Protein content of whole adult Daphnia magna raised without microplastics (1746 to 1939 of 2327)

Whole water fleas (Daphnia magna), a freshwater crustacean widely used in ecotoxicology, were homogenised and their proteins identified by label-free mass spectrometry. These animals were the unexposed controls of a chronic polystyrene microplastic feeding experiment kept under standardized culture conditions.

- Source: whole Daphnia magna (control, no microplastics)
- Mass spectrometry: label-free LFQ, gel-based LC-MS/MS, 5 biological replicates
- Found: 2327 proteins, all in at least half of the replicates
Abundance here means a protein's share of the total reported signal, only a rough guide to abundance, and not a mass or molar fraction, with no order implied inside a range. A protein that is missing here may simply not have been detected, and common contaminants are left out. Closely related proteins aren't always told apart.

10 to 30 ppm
- A0A0N7ZJH8 (Epithelial splicing regulatory protein)
- A0A0N8BQM9 (Thymus-specific serine protease)
- A0A0N8BZ71 (1,2-dihydroxy-3-keto-5-methylthiopentene dioxygenase-like protein)
- A0A0N8BZ84 (Clip-domain serine protease)
- A0A0N8CIK5 (GTP:AMP phosphotransferase, mitochondrial)
- A0A0N8DW46 (Protease m1 zinc metalloprotease)
- A0A0N8EC17 (Aminoacylase-1)
- A0A0P5AKG7 (Clip-domain serine protease)
- A0A0P5AX93 (ATP-dependent RNA helicase DDX23)
- A0A0P5BD13 (Isochorismatase domain-containing protein 2, mitochondrial)
- A0A0P5HS20 (Sodium-coupled neutral amino acid transporter-like protein)
- A0A0P5HS29 (Uncharacterized protein)
- A0A0P5IE20 (Polyadenylate-binding protein)
- A0A0P5IZI6 (3-oxoacyl-[acyl-carrier-protein] reductase FabG)
- A0A0P5J9H4 (AP-3 complex subunit delta-1)
- A0A0P5JJ45 (Eukaryotic translation initiation factor 4E transporter)
- A0A0P5KF11 (Acetyl-coenzyme A synthetase)
- A0A0P5KR21 (Extended synaptotagmin-2-B)
- A0A0P5L3W8 (Signal transducer and activator of transcription)
- A0A0P5M7D1 (Cral/trio domain-containing protein)
- A0A0P5Q790 (Carboxypeptidase B)
- A0A0P5TH17 (Tensin-1 protein)
- A0A0P5TY64 (Calcium-activated chloride channel regulator 1)
- A0A0P5U1R2 (CCR4-NOT transcription complex subunit)
- A0A0P5U769 (Ribosome biogenesis protein WDR12 homolog)
- A0A0P5VQY5 (Polypyrimidine tract-binding protein)
- A0A0P5WQH7 (NADH dehydrogenase [ubiquinone] 1 beta subcomplex subunit 11, mitochondrial)
- A0A0P5XVY9 (Lysosomal alpha-glucosidase protein)
- A0A0P5Y6U3 (Uncharacterized protein)
- A0A0P5YNW4 (Nucleolar and coiled-body phosphoprotein)
- A0A0P5YRC5 (Low-density lipoprotein receptor-related protein)
- A0A0P6DBZ8 (Translocon-associated protein subunit beta)
- A0A0P6DG83 (Tripartite motif-containing protein)
- A0A0P6DGR0 (NADH dehydrogenase (Ubiquinone) Fe-S protein)
- A0A0P6DJS0 (Putative Large proline-rich protein BAT2/sw)
- A0A0P6ERY3 (Vacuolar protein sorting-associated protein 4B)
- A0A0P6FIA2 (Carboxypeptidase B2)
- A0A0P6FNT1 (Cuticular protein)
- A0A0P6G8L8 (Tudor domain-containing protein 7B)
- A0A0P6GLB5 (Putative Ribosomal RNA processing protein 1 B)
- A0A0P6GM31 (Zinc carboxypeptidase)
- A0A0P6GZS9 (Nucleolar protein)
- A0A0P6H527 (Juvenile hormone esterase binding protein 29)
- APZ42_005077 (Sodium-dependent phosphate transporter)
- APZ42_010851 (Uncharacterized protein)
- APZ42_010896 (Protein DJ-1)
- APZ42_010925 (Mitochondrial ribosomal protein L40)
- APZ42_011041 (Nedd8-conjugating enzyme Ubc12)
- APZ42_011062 (Poly-binding protein 3)
- APZ42_011206 (Asp_Arg_Hydrox domain-containing protein)
- APZ42_011275 (Putative Transforming growth factor-beta-induced protein Ig-H3)
- APZ42_011281 (Zinc transporter ZIP13)
- APZ42_011333 (Macroglobulin complement-related protein)
- APZ42_011416 (Alpha-amylase)
- APZ42_011589 (Reticulon-4-interacting protein 1, mitochondrial)
- APZ42_011671 (GTP-binding protein 1)
- APZ42_011689 (Serine hydrolase 2-like protein)
- APZ42_011764 (Putative U4/U6 small nuclear ribonucleoprotein Prp31)
- APZ42_012047 (Limbic system-associated membrane protein)
- APZ42_012093 (DNA-directed RNA polymerase II subunit RPB3)
- APZ42_012244 (Renalase)
- APZ42_012420 (Ras-related protein Rab-8A)
- APZ42_012795 (ER lumen protein-retaining receptor)
- APZ42_012860 (Glutaminyl-peptide cyclotransferase protein)
- APZ42_013213 (Uncharacterized protein)
- APZ42_013214 (IU_nuc_hydro domain-containing protein)
- APZ42_013282 (Cuticle protein)
- APZ42_013310 (Stromal membrane-associated 1 protein)
- APZ42_013398 (Protein FAM136A)
- APZ42_013549 (Small nuclear ribonucleoprotein G)
- APZ42_013634 (tRNA (adenine(58)-N(1))-methyltransferase catalytic subunit TRMT61A)
- APZ42_013666 (Alpha-tocopherol transfer protein)
- APZ42_013801 (GILT protein C02D5.2)
- APZ42_014172 (Spermine oxidase)
- APZ42_014289 (LSM12 protein)
- APZ42_014602 (Threonine synthase 2)
- APZ42_014727 (Ras-related GTP-binding protein A)
- APZ42_014826 (Unconventional myosin-XVIIIa)
- APZ42_014837 (WD repeat-containing protein)
- APZ42_015048 (Putative Serine/threonine-protein kinase/endoribonuclease IRE2)
- APZ42_015077 (Nuclear pore protein)
- APZ42_015141 (Serine/threonine-protein kinase D2)
- APZ42_015426 (Surfeit locus protein 6)
- APZ42_015469 (Uncharacterized protein)
- APZ42_015702 (Protein ABHD16A)
- APZ42_015724 (AP-3 complex subunit beta)
- APZ42_016044 (ATP-dependent RNA helicase Ddx1)
- APZ42_016084 (Minor histocompatibility antigen H13)
- APZ42_016086 (Uncharacterized protein)
- APZ42_016168 (Serine threonine-protein kinase)
- APZ42_016262 (Dynein light chain)
- APZ42_016357 (Actin-related protein 2/3 complex subunit 3)
- APZ42_016543 (Polypeptide N-acetylgalactosaminyltransferase)
- APZ42_016749 (Cold shock domain-containing protein E1)
- APZ42_017602 (Bis(5-adenosyl)-triphosphatase ENPP4)
- APZ42_018034 (2-hydroxyacyl-CoA lyase 1)
- APZ42_018091 (Pds5)
- APZ42_018345 (Aspartate dehydrogenase domain-containing protein)
- APZ42_019068 (DnaJ subfamily A member 3, mitochondrial)
- APZ42_019070 (Monocarboxylate transporter 14)
- APZ42_019263 (SET and MYND domain-containing 5 protein)
- APZ42_019397 (Myosin-IA)
- APZ42_019641 (Prostamide/prostaglandin F synthase)
- APZ42_019644 (Glutaredoxin-3)
- APZ42_019645 (Cytosol aminopeptidase)
- APZ42_019864 (Caveolin)
- APZ42_019995 (CUB domain-containing protein)
- APZ42_020061 (Cral/trio domain-containing protein)
- APZ42_020791 (Kynurenine 3-monooxygenase)
- APZ42_021130 (Multiple inositol polyphosphate phosphatase 1)
- APZ42_021170 (Putative PIN2/TERF1-interacting telomerase inhibitor 1)
- APZ42_021279 (Calcium-binding protein)
- APZ42_021392 (NECAP-like protein)
- APZ42_021442 (ATP-dependent RNA helicase DDX19B)
- APZ42_021522 (Putative Epoxide hydralase EPH1 protein)
- APZ42_021588 (Elongation factor Ts, mitochondrial)
- APZ42_021693 (Mitochondrial import inner membrane translocase subunit TIM50)
- APZ42_021769 (Uncharacterized protein)
- APZ42_021871 (39S ribosomal protein L39)
- APZ42_022342 (Ferritin)
- APZ42_022460 (Beta lactamase domain)
- APZ42_022532 (C-type lectin domain-containing protein)
- APZ42_022564 (Glutamate-rich WD repeat-containing protein)
- APZ42_023016 (Phospholipase D3)
- APZ42_023089 (Delta(24)-sterol reductase)
- APZ42_023435 (Nuclear pore membrane glycoprotein)
- APZ42_023911 (Copine-8)
- APZ42_023951 (HEAT repeat-containing protein 1)
- APZ42_023952 (Protein PTCD3, mitochondrial)
- APZ42_024200 (Ras protein 2)
- APZ42_024542 (Actin 6A-like protein)
- APZ42_024918 (Adenosine deaminase-related growth factor C)
- APZ42_025038 (5-demethoxyubiquinone hydroxylase, mitochondrial)
- APZ42_025790 (Alpha-aspartyl dipeptidase)
- APZ42_026053 (alpha-1,2-Mannosidase)
- APZ42_026109 (Carboxypeptidase A5)
- APZ42_026112 (Peptidyl-prolyl cis-trans isomerase)
- APZ42_026113 (Coiled-coil domain-containing protein)
- APZ42_026192 (Nuclear protein localization protein 4)
- APZ42_026226 (PRA1 family protein)
- APZ42_026259 (Matrix-remodeling-associated protein 7 helical domain-containing protein)
- APZ42_026288 (Mannose-1-phosphate guanyltransferase beta)
- APZ42_026376 (Importin-11)
- APZ42_026673 (Putative SRSF protein kinase 3)
- APZ42_026705 (Heterogeneous nuclear ribonucleoprotein Q)
- APZ42_026851 (PKC-potentiated PP1 inhibitory protein)
- APZ42_026860 (Iodotyrosine deiodinase 1)
- APZ42_026925 (Methyltransferase 7B-like protein)
- APZ42_027039 (Heat shock 70 kDa protein 14)
- APZ42_027333 (Nuclear pore complex protein Nup205)
- APZ42_027415 (Argonaute-2)
- APZ42_027855 (Amino acid transporter)
- APZ42_028320 (Kinesin light chain)
- APZ42_028632 (Putative Chitinase 3)
- APZ42_028742 (General vesicular transport factor p115)
- APZ42_029449 (Gliomedin-like protein)
- APZ42_030595 (Uncharacterized protein)
- APZ42_030704 (Casein kinase II subunit beta)
- APZ42_030794 (RNA-splicing ligase RtcB homolog)
- APZ42_031072 (Guanine nucleotide-binding protein 1)
- APZ42_031208 (FGGY carbohydrate kinase domain-containing protein)
- APZ42_032299 (Beta-galactosidase)
- APZ42_033024 (Delta-aminolevulinic acid dehydratase)
- APZ42_033653 (THO complex subunit 2 protein)
- APZ42_033834 (SVWC domain-containing protein)
- APZ42_033874 (Putative Serine/threonine-protein kinase STE20)
- APZ42_033975 (L-asparaginase)
- APZ42_034085 (CAAX prenyl protease)
- APZ42_034341 (Dusky-like protein)
- APZ42_034450 (PDZ domain-containing protein GIPC1)
- EOG090X00QE (EOG090X00QE)
- EOG090X0266 (EOG090X0266)
- EOG090X0267 (E3 UFM1-protein ligase 1 homolog)
- EOG090X02Z1 (FACT complex subunit SSRP1)
- EOG090X04AR (EOG090X04AR)
- EOG090X078K (Ran-binding protein)
- EOG090X07B6 (mRNA-decapping enzyme 1B)
- EOG090X08PA (PAT complex subunit CCDC47)
- EOG090X09U3 (EOG090X09U3)
- EOG090X09U7 (EOG090X09U7)
- EOG090X0ASS (Zinc finger protein-like 1 homolog)
- EOG090X0CGE (ER membrane protein complex subunit 2)
- EOG090X0ED2 (N-terminal methionine N(alpha)-acetyltransferase NatE)
- EOG090X0FQ8 (Peroxisomal membrane protein PEX14)
- EOG090X0HLA (Actin-related protein 2/3 complex subunit 5)
- EOG090X0LQS (Peptidyl-prolyl cis-trans isomerase)
- EOG090X0RAK (Protein transport protein Sec61 subunit beta)
- nad5 (NADH-ubiquinone oxidoreductase chain 5)
- OUZ56_000064 (Egl-1 suppressor/dio uptake defective/raf enhancer family member eor-1)
- OUZ56_003414 (Splicing factor, proline-and glutamine-rich)
- OUZ56_020655 (Putative Acyl-CoA-binding protein)
- OUZ56_021070 (Ubiquitin carboxyl-terminal hydrolase)
- OUZ56_030660 (DnaJ subfamily B member)
- OUZ56_031164 (Aldehyde dehydrogenase family 8 member A1)